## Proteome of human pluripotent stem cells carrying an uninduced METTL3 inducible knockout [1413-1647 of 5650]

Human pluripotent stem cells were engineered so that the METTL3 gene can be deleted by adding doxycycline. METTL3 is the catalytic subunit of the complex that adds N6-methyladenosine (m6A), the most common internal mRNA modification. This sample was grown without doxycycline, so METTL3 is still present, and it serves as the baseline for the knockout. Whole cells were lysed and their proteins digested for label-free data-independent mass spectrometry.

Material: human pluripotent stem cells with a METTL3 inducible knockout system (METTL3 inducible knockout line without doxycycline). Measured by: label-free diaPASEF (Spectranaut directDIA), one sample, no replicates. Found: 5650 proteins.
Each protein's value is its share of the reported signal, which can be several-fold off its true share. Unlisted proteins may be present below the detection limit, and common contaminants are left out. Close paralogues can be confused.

  WTAP (Pre-mRNA-splicing regulator WTAP) [Q15007]: 140 ppm
  RIC8A (Chaperone Ric-8A) [Q9NPQ8]: 140 ppm
  MRPS28 (Small ribosomal subunit protein bS1m) [Q9Y2Q9]: 140 ppm
  EIF2A (Eukaryotic translation initiation factor 2A) [Q9BY44]: 140 ppm
  LAMTOR2 (Ragulator complex protein LAMTOR2) [Q9Y2Q5]: 140 ppm
  SRP72 (Signal recognition particle subunit SRP72) [O76094]: 140 ppm
  CSNK2A2 (Casein kinase II subunit alpha') [P19784]: 140 ppm
  TP53RK (EKC/KEOPS complex subunit TP53RK) [Q96S44]: 140 ppm
  THUMPD1 (THUMP domain-containing protein 1) [Q9NXG2]: 140 ppm
  CDH1 (Cadherin-1) [P12830]: 140 ppm
  TMX3 (Protein disulfide-isomerase TMX3) [Q96JJ7]: 140 ppm
  PFDN4 (Prefoldin subunit 4) [Q9NQP4]: 140 ppm
  GBF1 (Golgi-specific brefeldin A-resistance guanine nucleotide exchange factor 1) [Q92538]: 140 ppm
  SUCLG2 (Succinate--CoA ligase [GDP-forming] subunit beta, mitochondrial) [Q96I99]: 140 ppm
  SACM1L (Phosphatidylinositol-3-phosphatase SAC1) [Q9NTJ5]: 140 ppm
  CCAR1 (Cell division cycle and apoptosis regulator protein 1) [Q8IX12]: 140 ppm
  POLD1 (DNA polymerase delta catalytic subunit) [P28340]: 140 ppm
  RFC5 (Replication factor C subunit 5) [P40937]: 140 ppm
  PFDN5 (Prefoldin subunit 5) [Q99471]: 140 ppm
  NES (Nestin) [P48681]: 140 ppm
  POLDIP3 (Polymerase delta-interacting protein 3) [Q9BY77]: 140 ppm
  MTA2 (Metastasis-associated protein MTA2) [O94776]: 140 ppm
  NCLN (BOS complex subunit NCLN) [Q969V3]: 140 ppm
  RBPJ (Recombining binding protein suppressor of hairless) [Q06330]: 140 ppm
  BRD3 (Bromodomain-containing protein 3) [Q15059]: 140 ppm
  CTBP2 (C-terminal-binding protein 2) [P56545]: 140 ppm
  TPX2 (Targeting protein for Xklp2) [Q9ULW0]: 140 ppm
  MAT2B (Methionine adenosyltransferase 2 subunit beta) [Q9NZL9]: 140 ppm
  SEC31A (Protein transport protein Sec31A) [O94979]: 140 ppm
  OCIAD1 (OCIA domain-containing protein 1) [Q9NX40]: 140 ppm
  VMA21 (Vacuolar ATPase assembly integral membrane protein VMA21) [Q3ZAQ7]: 140 ppm
  PFDN1 (Prefoldin subunit 1) [O60925]: 140 ppm
  GNAI3 (Guanine nucleotide-binding protein G(i) subunit alpha-3) [P08754]: 140 ppm
  RAB31 (Ras-related protein Rab-31) [Q13636]: 140 ppm
  ATL2 (Atlastin-2) [Q8NHH9]: 140 ppm
  QDPR (Dihydropteridine reductase) [P09417]: 140 ppm
  KIF5C (Kinesin heavy chain isoform 5C) [O60282]: 140 ppm
  LRRC40 (Leucine-rich repeat-containing protein 40) [Q9H9A6]: 140 ppm
  CIAO2B (Cytosolic iron-sulfur assembly component 2B) [Q9Y3D0]: 140 ppm
  USP9X (Ubiquitin carboxyl-terminal hydrolase 9X) [Q93008]: 140 ppm
  DNAJA3 (DnaJ homolog subfamily A member 3, mitochondrial) [Q96EY1]: 140 ppm
  RAB21 (Ras-related protein Rab-21) [Q9UL25]: 140 ppm
  MAPK3 (Mitogen-activated protein kinase 3) [P27361]: 140 ppm
  SRPRB (Signal recognition particle receptor subunit beta) [Q9Y5M8]: 140 ppm
  CRMP1 (Dihydropyrimidinase-related protein 1) [Q14194]: 140 ppm
  GCDH (Glutaryl-CoA dehydrogenase, mitochondrial) [Q92947]: 140 ppm
  PRPF3 (U4/U6 small nuclear ribonucleoprotein Prp3) [O43395]: 130 ppm
  CPSF7 (Cleavage and polyadenylation specificity factor subunit 7) [Q8N684]: 130 ppm
  CDV3 (Protein CDV3 homolog) [Q9UKY7]: 130 ppm
  SEPHS1 (Selenide, water dikinase 1) [P49903]: 130 ppm
  UBR4 (E3 ubiquitin-protein ligase UBR4) [Q5T4S7]: 130 ppm
  ENAH (Protein enabled homolog) [Q8N8S7]: 130 ppm
  KPNA1 (Importin subunit alpha-5) [P52294]: 130 ppm
  UPF1 (Regulator of nonsense transcripts 1) [Q92900]: 130 ppm
  TMEM43 (Transmembrane protein 43) [Q9BTV4]: 130 ppm
  LSM8 (U6 snRNA-associated Sm-like protein LSm8) [O95777]: 130 ppm
  FUBP3 (Far upstream element-binding protein 3) [Q96I24]: 130 ppm
  ATP6V1G1 (V-type proton ATPase subunit G 1) [O75348]: 130 ppm
  GPD2 (Glycerol-3-phosphate dehydrogenase, mitochondrial) [P43304]: 130 ppm
  EXOSC4 (Exosome complex component RRP41) [Q9NPD3]: 130 ppm
  ITGB1 (Integrin beta-1) [P05556]: 130 ppm
  FADS2 (Acyl-CoA 6-desaturase) [O95864]: 130 ppm
  GTF2F1 (General transcription factor IIF subunit 1) [P35269]: 130 ppm
  RNPEP (Aminopeptidase B) [Q9H4A4]: 130 ppm
  SPART (Spartin) [Q8N0X7]: 130 ppm
  SALL2 (Sal-like protein 2) [Q9Y467]: 130 ppm
  UTF1 (Undifferentiated embryonic cell transcription factor 1) [Q5T230]: 130 ppm
  COTL1 (Coactosin-like protein) [Q14019]: 130 ppm
  COL1A1 (Collagen alpha-1(I) chain) [P02452]: 130 ppm
  FIP1L1 (Pre-mRNA 3'-end-processing factor FIP1) [Q6UN15]: 130 ppm
  UBFD1 (Ubiquitin domain-containing protein UBFD1) [O14562]: 130 ppm
  LSS (Lanosterol synthase) [P48449]: 130 ppm
  MRPL50 (Large ribosomal subunit protein mL50) [Q8N5N7]: 130 ppm
  SRPK1 (SRSF protein kinase 1) [Q96SB4]: 130 ppm
  DRG2 (Developmentally-regulated GTP-binding protein 2) [P55039]: 130 ppm
  GRSF1 (G-rich sequence factor 1) [Q12849]: 130 ppm
  MOB1B/MOB1A (MOB kinase activator 1B) [Q7L9L4]: 130 ppm
  MTX1 (Metaxin-1) [Q13505]: 130 ppm
  RAD21 (Double-strand-break repair protein rad21 homolog) [O60216]: 130 ppm
  CHMP4B (Charged multivesicular body protein 4b) [Q9H444]: 130 ppm
  UTP3 (Something about silencing protein 10) [Q9NQZ2]: 130 ppm
  CSNK1A1 (Casein kinase I isoform alpha) [P48729]: 130 ppm
  RRAGC (Ras-related GTP-binding protein C) [Q9HB90]: 130 ppm
  DYNLRB1 (Dynein light chain roadblock-type 1) [Q9NP97]: 130 ppm
  MPDU1 (Mannose-P-dolichol utilization defect 1 protein) [O75352]: 130 ppm
  FABP7 (Fatty acid-binding protein, brain) [O15540]: 130 ppm
  AP1M1 (AP-1 complex subunit mu-1) [Q9BXS5]: 130 ppm
  FAM3C (Protein FAM3C) [Q92520]: 130 ppm
  OXSR1 (Serine/threonine-protein kinase OSR1) [O95747]: 130 ppm
  GFUS (GDP-L-fucose synthase) [Q13630]: 130 ppm
  LIG3 (DNA ligase 3) [P49916]: 130 ppm
  ARMT1 (Damage-control phosphatase ARMT1) [Q9H993]: 130 ppm
  YTHDC1 (YTH domain-containing protein 1) [Q96MU7]: 130 ppm
  XPO7 (Exportin-7) [Q9UIA9]: 130 ppm
  YKT6 (Synaptobrevin homolog YKT6) [O15498]: 130 ppm
  FTH1 (Ferritin heavy chain) [P02794]: 130 ppm
  ENSA (Alpha-endosulfine) [O43768]: 130 ppm
  ELAVL2 (ELAV-like protein 2) [Q12926]: 130 ppm
  DFFA (DNA fragmentation factor subunit alpha) [O00273]: 130 ppm
  USP39 (Ubiquitin carboxyl-terminal hydrolase 39) [Q53GS9]: 130 ppm
  KRR1 (KRR1 small subunit processome component homolog) [Q13601]: 130 ppm
  PTBP2 (Polypyrimidine tract-binding protein 2) [Q9UKA9]: 130 ppm
  THY1 (Thy-1 membrane glycoprotein) [P04216]: 130 ppm
  ATP1B1 (Sodium/potassium-transporting ATPase subunit beta-1) [P05026]: 130 ppm
  ELAC2 (Zinc phosphodiesterase ELAC protein 2) [Q9BQ52]: 130 ppm
  ECPAS (Proteasome adapter and scaffold protein ECM29) [Q5VYK3]: 130 ppm
  PSMD5 (26S proteasome non-ATPase regulatory subunit 5) [Q16401]: 130 ppm
  NANS (N-acetylneuraminate-9-phosphate synthase) [Q9NR45]: 130 ppm
  RPS26 (Small ribosomal subunit protein eS26) [P62854]: 130 ppm
  GNPNAT1 (Glucosamine 6-phosphate N-acetyltransferase) [Q96EK6]: 130 ppm
  TECR (Very-long-chain enoyl-CoA reductase) [Q9NZ01]: 130 ppm
  IK (Protein Red) [Q13123]: 130 ppm
  AP2S1 (AP-2 complex subunit sigma) [P53680]: 130 ppm
  ATP5MJ (ATP synthase F(0) complex subunit j, mitochondrial) [P56378]: 130 ppm
  PEPD (Xaa-Pro dipeptidase) [P12955]: 130 ppm
  PRXL2A (Peroxiredoxin-like 2A) [Q9BRX8]: 130 ppm
  PAPSS1 (Bifunctional 3'-phosphoadenosine 5'-phosphosulfate synthase 1) [O43252]: 130 ppm
  GLDC (Glycine dehydrogenase (decarboxylating), mitochondrial) [P23378]: 130 ppm
  TAF15 (TATA-binding protein-associated factor 2N) [Q92804]: 130 ppm
  GMFB (Glia maturation factor beta) [P60983]: 130 ppm
  FAHD1 (Oxaloacetate tautomerase FAHD1, mitochondrial) [Q6P587]: 130 ppm
  ACADS (Short-chain specific acyl-CoA dehydrogenase, mitochondrial) [P16219]: 130 ppm
  PPP1R12A (Protein phosphatase 1 regulatory subunit 12A) [O14974]: 130 ppm
  COX6C (Cytochrome c oxidase subunit 6C) [P09669]: 130 ppm
  PACSIN2 (Protein kinase C and casein kinase substrate in neurons protein 2) [Q9UNF0]: 130 ppm
  PRPF38A (Pre-mRNA-splicing factor 38A) [Q8NAV1]: 130 ppm
  CHERP (Calcium homeostasis endoplasmic reticulum protein) [Q8IWX8]: 130 ppm
  CHTOP (Chromatin target of PRMT1 protein) [Q9Y3Y2]: 130 ppm
  CCNK (Cyclin-K) [O75909]: 130 ppm
  CRK (Adapter molecule crk) [P46108]: 130 ppm
  ZRANB2 (Zinc finger Ran-binding domain-containing protein 2) [O95218]: 130 ppm
  FAM98A (Protein FAM98A) [Q8NCA5]: 130 ppm
  CLNS1A (Methylosome subunit pICln) [P54105]: 130 ppm
  TRAPPC12 (Trafficking protein particle complex subunit 12) [Q8WVT3]: 130 ppm
  SPTLC1 (Serine palmitoyltransferase 1) [O15269]: 130 ppm
  DERL1 (Derlin-1) [Q9BUN8]: 130 ppm
  EMC1 (ER membrane protein complex subunit 1) [Q8N766]: 130 ppm
  COPS6 (COP9 signalosome complex subunit 6) [Q7L5N1]: 130 ppm
  PNO1 (RNA-binding protein PNO1) [Q9NRX1]: 130 ppm
  GTF2A1 (Transcription initiation factor IIA subunit 1) [P52655]: 130 ppm
  RRP15 (RRP15-like protein) [Q9Y3B9]: 130 ppm
  UBE3A (Ubiquitin-protein ligase E3A) [Q05086]: 130 ppm
  SF3B5 (Splicing factor 3B subunit 5) [Q9BWJ5]: 130 ppm
  BLVRA (Biliverdin reductase A) [P53004]: 130 ppm
  RBM17 (Splicing factor 45) [Q96I25]: 130 ppm
  TLE1 (Transducin-like enhancer protein 1) [Q04724]: 130 ppm
  MRPL39 (Large ribosomal subunit protein mL39) [Q9NYK5]: 130 ppm
  LYAR (Cell growth-regulating nucleolar protein) [Q9NX58]: 130 ppm
  HYPK (Huntingtin-interacting protein K) [Q9NX55]: 130 ppm
  PPAN (Suppressor of SWI4 1 homolog) [Q9NQ55]: 130 ppm
  ATAD1 (Outer mitochondrial transmembrane helix translocase) [Q8NBU5]: 130 ppm
  SMC4 (Structural maintenance of chromosomes protein 4) [Q9NTJ3]: 130 ppm
  AHNAK2 (Protein AHNAK2) [Q8IVF2]: 130 ppm
  ACOT13 (Acyl-coenzyme A thioesterase 13) [Q9NPJ3]: 120 ppm
  GNAS (Guanine nucleotide-binding protein G(s) subunit alpha isoforms short) [P63092]: 120 ppm
  DNTTIP2 (Deoxynucleotidyltransferase terminal-interacting protein 2) [Q5QJE6]: 120 ppm
  PPP1R7 (Protein phosphatase 1 regulatory subunit 7) [Q15435]: 120 ppm
  POLR1D (DNA-directed RNA polymerases I and III subunit RPAC2) [P0DPB6]: 120 ppm
  GRWD1 (Glutamate-rich WD repeat-containing protein 1) [Q9BQ67]: 120 ppm
  GFPT2 (Glutamine--fructose-6-phosphate aminotransferase [isomerizing] 2) [O94808]: 120 ppm
  LAMTOR1 (Ragulator complex protein LAMTOR1) [Q6IAA8]: 120 ppm
  MKI67 (Proliferation marker protein Ki-67) [P46013]: 120 ppm
  TMEM97 (Sigma intracellular receptor 2) [Q5BJF2]: 120 ppm
  NCSTN (Nicastrin) [Q92542]: 120 ppm
  SORD (Sorbitol dehydrogenase) [Q00796]: 120 ppm
  SEC62 (Translocation protein SEC62) [Q99442]: 120 ppm
  GLYR1 (Cytokine-like nuclear factor N-PAC) [Q49A26]: 120 ppm
  BMS1 (Ribosome biogenesis protein BMS1 homolog) [Q14692]: 120 ppm
  MRPS2 (Small ribosomal subunit protein uS2m) [Q9Y399]: 120 ppm
  NSA2 (Ribosome biogenesis protein NSA2 homolog) [O95478]: 120 ppm
  FIS1 (Mitochondrial fission 1 protein) [Q9Y3D6]: 120 ppm
  ADRM1 (Proteasomal ubiquitin receptor ADRM1) [Q16186]: 120 ppm
  DR1 (Protein Dr1) [Q01658]: 120 ppm
  EMC2 (ER membrane protein complex subunit 2) [Q15006]: 120 ppm
  ARHGEF2 (Rho guanine nucleotide exchange factor 2) [Q92974]: 120 ppm
  FAF2 (FAS-associated factor 2) [Q96CS3]: 120 ppm
  UTP14A (U3 small nucleolar RNA-associated protein 14 homolog A) [Q9BVJ6]: 120 ppm
  ERP44 (Endoplasmic reticulum resident protein 44) [Q9BS26]: 120 ppm
  ISOC2 (Isochorismatase domain-containing protein 2) [Q96AB3]: 120 ppm
  UTP4 (U3 small nucleolar RNA-associated protein 4 homolog) [Q969X6]: 120 ppm
  NDUFA10 (NADH dehydrogenase [ubiquinone] 1 alpha subcomplex subunit 10, mitochondrial) [O95299]: 120 ppm
  ACADM (Medium-chain specific acyl-CoA dehydrogenase, mitochondrial) [P11310]: 120 ppm
  NRAS (GTPase NRas) [P01111]: 120 ppm
  UBXN7 (UBX domain-containing protein 7) [O94888]: 120 ppm
  GOLPH3 (Golgi phosphoprotein 3) [Q9H4A6]: 120 ppm
  WBP2 (WW domain-binding protein 2) [Q969T9]: 120 ppm
  RBPMS2 (RNA-binding protein with multiple splicing 2) [Q6ZRY4]: 120 ppm
  MRPS9 (Small ribosomal subunit protein uS9m) [P82933]: 120 ppm
  CIAPIN1 (Anamorsin) [Q6FI81]: 120 ppm
  PFDN2 (Prefoldin subunit 2) [Q9UHV9]: 120 ppm
  ARPC1B (Actin-related protein 2/3 complex subunit 1B) [O15143]: 120 ppm
  NSF (Vesicle-fusing ATPase) [P46459]: 120 ppm
  MIX23 (Protein MIX23) [Q4VC31]: 120 ppm
  RRM1 (Ribonucleoside-diphosphate reductase large subunit) [P23921]: 120 ppm
  GPATCH4 (G patch domain-containing protein 4) [Q5T3I0]: 120 ppm
  GLMN (Glomulin) [Q92990]: 120 ppm
  EXOSC7 (Exosome complex component RRP42) [Q15024]: 120 ppm
  AAMP (Angio-associated migratory cell protein) [Q13685]: 120 ppm
  SEC23B (Protein transport protein Sec23B) [Q15437]: 120 ppm
  RSU1 (Ras suppressor protein 1) [Q15404]: 120 ppm
  COPS2 (COP9 signalosome complex subunit 2) [P61201]: 120 ppm
  TMX2 (Thioredoxin-related transmembrane protein 2) [Q9Y320]: 120 ppm
  LIN7C (Protein lin-7 homolog C) [Q9NUP9]: 120 ppm
  NDUFA9 (NADH dehydrogenase [ubiquinone] 1 alpha subcomplex subunit 9, mitochondrial) [Q16795]: 120 ppm
  POGZ (Pogo transposable element with ZNF domain) [Q7Z3K3]: 120 ppm
  POLR1G (DNA-directed RNA polymerase I subunit RPA34) [O15446]: 120 ppm
  ZNF326 (DBIRD complex subunit ZNF326) [Q5BKZ1]: 120 ppm
  DNAJC7 (DnaJ homolog subfamily C member 7) [Q99615]: 120 ppm
  NOL6 (Nucleolar protein 6) [Q9H6R4]: 120 ppm
  SRP54 (Signal recognition particle subunit SRP54) [P61011]: 120 ppm
  PPIG (Peptidyl-prolyl cis-trans isomerase G) [Q13427]: 120 ppm
  MRPS7 (Small ribosomal subunit protein uS7m) [Q9Y2R9]: 120 ppm
  PMPCA (Mitochondrial-processing peptidase subunit alpha) [Q10713]: 120 ppm
  SCFD1 (Sec1 family domain-containing protein 1) [Q8WVM8]: 120 ppm
  VSNL1 (Visinin-like protein 1) [P62760]: 120 ppm
  P3H1 (Prolyl 3-hydroxylase 1) [Q32P28]: 120 ppm
  RRP9 (U3 small nucleolar RNA-interacting protein 2) [O43818]: 120 ppm
  UBE2E3 (Ubiquitin-conjugating enzyme E2 E3) [Q969T4]: 120 ppm
  ATG3 (Ubiquitin-like-conjugating enzyme ATG3) [Q9NT62]: 120 ppm
  PGP (Glycerol-3-phosphate phosphatase) [A6NDG6]: 120 ppm
  GNA13 (Guanine nucleotide-binding protein subunit alpha-13) [Q14344]: 120 ppm
  GSTM2 (Glutathione S-transferase Mu 2) [P28161]: 120 ppm
  NDUFA5 (NADH dehydrogenase [ubiquinone] 1 alpha subcomplex subunit 5) [Q16718]: 120 ppm
  TMOD3 (Tropomodulin-3) [Q9NYL9]: 120 ppm
  CMPK1 (UMP-CMP kinase) [P30085]: 120 ppm
  TWF2 (Twinfilin-2) [Q6IBS0]: 120 ppm
  HLA-A (HLA class I histocompatibility antigen, A alpha chain) [P04439]: 120 ppm
  MYDGF (Myeloid-derived growth factor) [Q969H8]: 120 ppm
  SEH1L (Nucleoporin SEH1) [Q96EE3]: 120 ppm
  FDXR (NADPH:adrenodoxin oxidoreductase, mitochondrial) [P22570]: 120 ppm
  TXN2 (Thioredoxin, mitochondrial) [Q99757]: 120 ppm
  RNMT (mRNA cap guanine-N(7) methyltransferase) [O43148]: 120 ppm
  MVP (Major vault protein) [Q14764]: 120 ppm
  LAS1L (Ribosomal biogenesis protein LAS1L) [Q9Y4W2]: 120 ppm
  RIOX1 (Ribosomal oxygenase 1) [Q9H6W3]: 120 ppm